**Glycochenodeoxycholic acid glucuronide**

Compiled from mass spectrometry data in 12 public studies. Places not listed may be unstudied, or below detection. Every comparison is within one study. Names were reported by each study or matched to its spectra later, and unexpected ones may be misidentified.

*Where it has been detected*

- blood plasma (Homo sapiens): 9 studies
- blood serum (Homo sapiens): 2 studies
- urine (Homo sapiens): 2 studies
- blood serum (Homo sapiens with Plasmodium falciparum): 1 study
- feces (microbial community with Homo sapiens): 1 study

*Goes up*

- Plasmodium falciparum malaria vs before infection [serum of children]: 1.9-fold (n=99)

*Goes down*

- high-dose glucagon vs placebo, both at 71 h of infusion [blood plasma of healthy adults with overweight or obesity]: 3.3-fold (n=10)